## Kidney protein changes in the Pkd1 nl/nl mouse model of polycystic kidney disease versus wild type

Pkd1 nl/nl mice carry a hypomorphic allele of Pkd1, the gene for polycystin-1 that is mutated in most cases of autosomal dominant polycystic kidney disease. Reduced polycystin-1 leads to progressive kidney cysts, interstitial fibrosis and inflammation. Kidney fractions from these mice were compared with those from wild-type mice by label-free mass spectrometry.

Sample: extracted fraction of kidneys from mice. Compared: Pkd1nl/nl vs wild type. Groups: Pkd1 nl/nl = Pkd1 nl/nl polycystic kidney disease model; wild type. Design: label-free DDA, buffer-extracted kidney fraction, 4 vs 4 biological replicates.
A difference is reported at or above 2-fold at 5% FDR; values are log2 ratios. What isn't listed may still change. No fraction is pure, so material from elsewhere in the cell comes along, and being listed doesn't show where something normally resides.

Of 3074 proteins tested, 120 were higher and 33 lower in “Pkd1 nl/nl” than in “wild type”.

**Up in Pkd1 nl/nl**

| gene name | protein name | log2 ratio | replicates agreeing | q |
| --- | --- | --- | --- | --- |
| Eppk1 | Epiplakin | +5.7 | 4/4 | 1e-05 |
| Ahnak | AHNAK nucleoprotein | +4.4 | 4/4 | 7e-05 |
| Krt18 | Keratin, type I cytoskeletal 18 | +4.2 | 4/4 | 0.0002 |
| Ptk7 | Inactive tyrosine-protein kinase 7 | +4.2 | 4/4 | 9e-05 |
| Thy1 | Thy-1 membrane glycoprotein | +3.3 | 4/4 | 0.004 |
| Krt8 | Keratin, type II cytoskeletal 8 | +3.3 | 4/4 | 0.0002 |
| Lrp1 | Prolow-density lipoprotein receptor-related protein 1 | +3.2 | 4/4 | 0.0003 |
| Cacna2d1/Cacna2d2 | Voltage-dependent calcium channel subunit alpha-2/delta-1 | +3.0 | 4/4 | 0.006 |
| Dpysl3 | Dihydropyrimidinase-related protein 3 | +3.0 | 4/4 | 0.005 |
| Ptprc | Receptor-type tyrosine-protein phosphatase C | +3.0 | 4/4 | 0.01 |
| Mvp | Major vault protein | +3.0 | 4/4 | 0.002 |
| Fn1 | Fibronectin | +3.0 | 4/4 | 0.006 |
| Xpo1 | Exportin-1 | +2.9 | 4/4 | 0.01 |
| Col15a1 | Collagen alpha-1(XV) chain | +2.9 | 4/4 | 0.02 |
| Cpsf1 | Cleavage and polyadenylation specificity factor subunit 1 | +2.9 | 4/4 | 0.02 |
| Trim28 | Transcription intermediary factor 1-beta | +2.8 | 4/4 | 0.006 |
| Itgb2 | Integrin beta-2 | +2.8 | 4/4 | 0.02 |
| Mcam | Cell surface glycoprotein MUC18 | +2.8 | 4/4 | 0.009 |
| Ncam1 | Neural cell adhesion molecule 1 | +2.8 | 4/4 | 0.002 |
| Pdp1 | [Pyruvate dehydrogenase [acetyl-transferring]]-phosphatase 1, mitochondrial | +2.8 | 4/4 | 0.02 |
| Hspg2 | Basement membrane-specific heparan sulfate proteoglycan core protein | +2.8 | 4/4 | 0.0004 |
| Tmtc4/Tmtc3 | Protein O-mannosyl-transferase TMTC4 | +2.8 | 4/4 | 0.01 |
| Tapbp | Tapasin | +2.7 | 4/4 | 0.01 |
| Wfs1 | Wolframin | +2.7 | 4/4 | 0.03 |
| Ktn1 | Kinectin 1 | +2.7 | 4/4 | 0.02 |
| Plod3 | Multifunctional procollagen lysine hydroxylase and glycosyltransferase LH3 | +2.7 | 4/4 | 0.03 |
| Dsp | Desmoplakin | +2.6 | 4/4 | 0.02 |
| Tjp3/Tjp2 | Tight junction protein ZO-3 | +2.6 | 4/4 | 0.02 |
| Mrc2 | C-type mannose receptor 2 | +2.6 | 4/4 | 0.009 |
| Sptlc2 | Serine palmitoyltransferase 2 | +2.6 | 4/4 | 0.03 |
| Adam17 | Disintegrin and metalloproteinase domain-containing protein 17 | +2.6 | 4/4 | 0.03 |
| Mal2 | Protein MAL2 | +2.6 | 4/4 | 0.03 |
| Pds5b | Sister chromatid cohesion protein PDS5 homolog B | +2.6 | 4/4 | 0.02 |
| Syvn1 | E3 ubiquitin-protein ligase synoviolin | +2.6 | 4/4 | 0.03 |
| Khsrp | Far upstream element-binding protein 2 | +2.5 | 4/4 | 0.02 |
| Colgalt1 | Procollagen galactosyltransferase 1 | +2.5 | 4/4 | 0.02 |
| Smc3 | Structural maintenance of chromosomes protein 3 | +2.5 | 4/4 | 0.02 |
| Itpr3 | Inositol 1,4,5-trisphosphate-gated calcium channel ITPR3 | +2.5 | 4/4 | 0.005 |
| Myh10 | Myosin-10 | +2.5 | 4/4 | 0.004 |
| Pla2g4a | Cytosolic phospholipase A2 | +2.4 | 4/4 | 0.03 |
| Utrn | Utrophin | +2.4 | 4/4 | 0.03 |
| Pdgfrb | Platelet-derived growth factor receptor beta | +2.4 | 4/4 | 0.03 |
| Clu | Clusterin | +2.4 | 4/4 | 0.03 |
| Actn3/Actn1 | Alpha-actinin-3 | +2.4 | 4/4 | 9e-05 |
| Entpd1 | Ectonucleoside triphosphate diphosphohydrolase 1 | +2.4 | 4/4 | 0.04 |
| Itgb5 | Integrin beta-5 | +2.4 | 4/4 | 0.03 |
| Parp1 | Poly [ADP-ribose] polymerase 1 | +2.3 | 4/4 | 0.04 |
| Myof | Myoferlin | +2.3 | 4/4 | 6e-05 |
| Sparc | SPARC | +2.3 | 4/4 | 0.03 |
| Ap1m2 | AP-1 complex subunit mu-2 | +2.2 | 4/4 | 0.02 |
| Nup93 | Nuclear pore complex protein Nup93 | +2.2 | 4/4 | 0.04 |
| Copg2 | Coatomer subunit gamma-2 | +2.2 | 4/4 | 0.04 |
| Dnajc10 | DnaJ homolog subfamily C member 10 | +2.2 | 4/4 | 0.05 |
| Farp1 | FERM, ARHGEF and pleckstrin domain-containing protein 1 | +2.2 | 4/4 | 0.05 |
| Dysf | Dysferlin | +2.1 | 4/4 | 0.009 |
| St14 | Suppressor of tumorigenicity 14 protein homolog | +2.1 | 4/4 | 0.01 |
| Smarcc2 | SWI/SNF complex subunit SMARCC2 | +2.1 | 4/4 | 0.02 |
| Clmn | Calmin | +2.1 | 4/4 | 0.02 |
| Rtn4 | Reticulon-4 | +2.0 | 4/4 | 0.002 |
| H2-Ab1 | H-2 class II histocompatibility antigen, A-D beta chain | +2.0 | 4/4 | 0.03 |
| Lgals3 | Galectin-3 | +2.0 | 4/4 | 0.01 |
| Nxf1 | Nuclear RNA export factor 1 | +2.0 | 4/4 | 0.03 |
| Esyt2 | Extended synaptotagmin-2 | +2.0 | 4/4 | 0.02 |
| Sptbn2 | Spectrin beta chain | +1.9 | 4/4 | 0.004 |
| Syne2 | Spectrin repeat containing, nuclear envelope 2 | +1.9 | 4/4 | 0.006 |
| Itga3 | Integrin alpha-3 | +1.9 | 4/4 | 0.01 |
| Erap1 | Endoplasmic reticulum aminopeptidase 1 | +1.9 | 4/4 | 0.009 |
| Tmem43 | Transmembrane protein 43 | +1.9 | 4/4 | 0.03 |
| Sorl1 | Sortilin-related receptor | +1.9 | 4/4 | 0.01 |
| Flot1 | Flotillin-1 | +1.9 | 4/4 | 0.04 |
| Cfh | Complement factor H | +1.8 | 4/4 | 0.02 |
| Pon2 | Serum paraoxonase/arylesterase 2 | +1.8 | 4/4 | 0.05 |
| Sf3b1 | Splicing factor 3B subunit 1 | +1.8 | 4/4 | 0.03 |
| Lamb1 | Laminin subunit beta-1 | +1.8 | 4/4 | 0.007 |
| Ckb | Creatine kinase B-type | +1.8 | 4/4 | 0.03 |
| Sort1 | Sortilin | +1.8 | 4/4 | 0.05 |
| Scfd1 | Sec1 family domain-containing protein 1 | +1.7 | 4/4 | 0.04 |
| Tjp1 | Tight junction protein 1 | +1.7 | 4/4 | 0.03 |
| Prph/Vim | Peripherin | +1.7 | 4/4 | 0.002 |
| Esyt1 | Extended synaptotagmin-1 | +1.7 | 4/4 | 0.003 |
| Flot2 | Flotillin-2 | +1.7 | 4/4 | 0.04 |
| Golgb1 | Golgin B1 | +1.7 | 4/4 | 0.03 |
| Anxa1 | Annexin A1 | +1.7 | 4/4 | 0.006 |
| Ctnnd1 | Catenin delta 1 | +1.6 | 4/4 | 0.006 |
| Tagln | Transgelin | +1.6 | 4/4 | 0.04 |
| Snrpa | U1 small nuclear ribonucleoprotein A | +1.6 | 4/4 | 0.05 |
| Copa | Coatomer subunit alpha | +1.6 | 4/4 | 0.005 |
| Ddx17 | Probable ATP-dependent RNA helicase DDX17 | +1.5 | 4/4 | 0.03 |
| Hck/Lyn | Tyrosine-protein kinase HCK | +1.5 | 4/4 | 0.04 |
| Sf3b3 | Splicing factor 3B subunit 3 | +1.5 | 4/4 | 0.02 |
| Myl12a | Myosin, light chain 12A, regulatory, non-sarcomeric | +1.5 | 4/4 | 0.05 |
| Ddx39b | Spliceosome RNA helicase Ddx39b | +1.4 | 4/4 | 0.03 |
| H2-K1 | H-2 class I histocompatibility antigen, K-B alpha chain | +1.4 | 4/4 | 0.04 |
| Vcl | Vinculin | +1.3 | 4/4 | 0.003 |
| Flna | Filamin-A | +1.3 | 4/4 | 0.0002 |
| Lcp1 | Plastin-2 | +1.3 | 4/4 | 0.04 |
| Myh9 | Myosin-9 | +1.2 | 4/4 | 0.0008 |
| Top2a/Top2b | DNA topoisomerase 2-alpha | +1.1 | 4/4 | 0.04 |
| Hnrnpm | Heterogeneous nuclear ribonucleoprotein M | +1.1 | 4/4 | 0.05 |
| Scin | Scinderin | +1.1 | 4/4 | 0.02 |
| Prpf8 | Pre-mRNA-processing-splicing factor 8 | +1.1 | 4/4 | 0.03 |
| Itgav | Integrin alpha-V | +1.1 | 4/4 | 0.05 |
| Ctnnb1 | Catenin beta 1 | +1.0 | 4/4 | 0.02 |

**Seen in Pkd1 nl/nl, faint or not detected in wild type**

| gene | name | replicates detected |
| --- | --- | --- |
| Col12a1 | Collagen alpha-1(XII) chain | 4/4 |
| Ppl | Periplakin | 4/4 |
| Mrc1 | Macrophage mannose receptor 1 | 4/4 |
| Aldh18a1 | Delta-1-pyrroline-5-carboxylate synthase | 4/4 |
| Niban1 | Protein Niban 1 | 4/4 |
| Havcr1 | Hepatitis A virus cellular receptor 1 homolog | 4/4 |
| Spon1 | Spondin-1 | 4/4 |
| Stat3 | Signal transducer and activator of transcription 3 | 4/4 |
| Rnf213 | E3 ubiquitin-protein ligase RNF213 | 4/4 |
| Fam98b | Protein FAM98B | 4/4 |
| Ctsc | Dipeptidyl peptidase 1 | 4/4 |
| Cad | Multifunctional protein CAD | 4/4 |
| Ptgis | Prostacyclin synthase | 4/4 |
| Anxa9 | Annexin A9 | 4/4 |
| Stab1 | Stabilin-1 | 4/4 |
| Cd74 | H-2 class II histocompatibility antigen gamma chain | 4/4 |
| Atp2c1 | Calcium-transporting ATPase type 2C member 1 | 4/4 |

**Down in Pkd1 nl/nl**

| gene | name | log2 ratio | replicates agreeing | q |
| --- | --- | --- | --- | --- |
| Slc22a19 | Solute carrier family 22 member 19 | -3.0 | 4/4 | 0.009 |
| Pck1 | Phosphoenolpyruvate carboxykinase, cytosolic [GTP] | -2.9 | 4/4 | 0.0005 |
| Thnsl2 | Threonine synthase-like 2 | -2.7 | 4/4 | 0.003 |
| Aldh8a1 | 2-aminomuconic semialdehyde dehydrogenase | -2.6 | 4/4 | 0.0002 |
| Gldc | Glycine dehydrogenase (decarboxylating), mitochondrial | -2.5 | 4/4 | 0.003 |
| Csad | Cysteine sulfinic acid decarboxylase | -2.5 | 4/4 | 0.02 |
| Ank1 | Ankyrin-1 | -2.4 | 4/4 | 0.001 |
| Dhtkd1 | 2-oxoadipate dehydrogenase complex component E1 | -2.2 | 4/4 | 0.05 |
| Pah | Phenylalanine-4-hydroxylase | -2.0 | 4/4 | 0.009 |
| Slc5a11 | Sodium/myo-inositol cotransporter 2 | -2.0 | 4/4 | 0.03 |
| Epb42 | Protein 4.2 | -2.0 | 4/4 | 0.03 |
| Acy3 | N-acyl-aromatic-L-amino acid amidohydrolase (carboxylate-forming) | -1.8 | 4/4 | 0.005 |
| Acy1 | Aminoacylase 1 | -1.7 | 4/4 | 0.04 |
| Scrn2 | Secernin-2 | -1.7 | 4/4 | 0.03 |
| Xylb | Xylulose kinase | -1.6 | 4/4 | 0.03 |
| Calb1/Calb2 | Calbindin | -1.6 | 4/4 | 0.03 |
| Mgam | Sucrase-isomaltase, intestinal | -1.6 | 4/4 | 0.03 |
| Hgd | Homogentisate 1,2-dioxygenase | -1.5 | 4/4 | 0.01 |
| Mpp1 | 55 kDa erythrocyte membrane protein | -1.5 | 4/4 | 0.03 |
| Ass1 | Argininosuccinate synthase | -1.4 | 4/4 | 0.009 |
| Hba | Hemoglobin subunit alpha | -1.4 | 4/4 | 0.002 |
| Tkfc | Triokinase/FMN cyclase | -1.3 | 4/4 | 0.02 |
| Slc22a12 | Solute carrier family 22 member 12 | -1.2 | 4/4 | 0.04 |
| Cth | Cystathionine gamma-lyase | -1.2 | 4/4 | 0.03 |
| Rida | 2-iminobutanoate/2-iminopropanoate deaminase | -1.1 | 4/4 | 0.04 |
| Adhfe1 | Hydroxyacid-oxoacid transhydrogenase, mitochondrial | -1.1 | 4/4 | 0.03 |
| Slc12a3 | Solute carrier family 12 member 3 | -1.1 | 4/4 | 0.03 |
| Sord | Sorbitol dehydrogenase | -1.1 | 4/4 | 0.03 |
| Slc5a2 | Sodium/glucose cotransporter 2 | -1.1 | 4/4 | 0.05 |
| Idh1 | Isocitrate dehydrogenase [NADP] cytoplasmic | -1.1 | 4/4 | 0.01 |
| Nudt19 | Acyl-coenzyme A diphosphatase NUDT19 | -1.0 | 4/4 | 0.03 |
| Akr1a1 | Aldo-keto reductase family 1 member A1 | -1.0 | 4/4 | 0.03 |

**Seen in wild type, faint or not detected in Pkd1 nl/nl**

| gene | description | replicates detected |
| --- | --- | --- |
| Egf | Pro-epidermal growth factor | 4/4 |

Matrix proteins (fibronectin, perlecan, collagens XII and XV), leukocyte and macrophage markers (Ptprc, Itgb2, Mrc1), the injury marker KIM-1 (Havcr1) and the epithelial keratins 8 and 18 rise. Proximal tubule transporters and metabolic enzymes such as Pck1, Slc5a2 and Slc22a12 fall, as does Egf. Much of this reflects a shift in tissue composition toward cyst epithelium, fibrotic stroma and immune infiltrate rather than changes within unchanged cells, and the lower erythrocyte proteins point to differences in retained blood.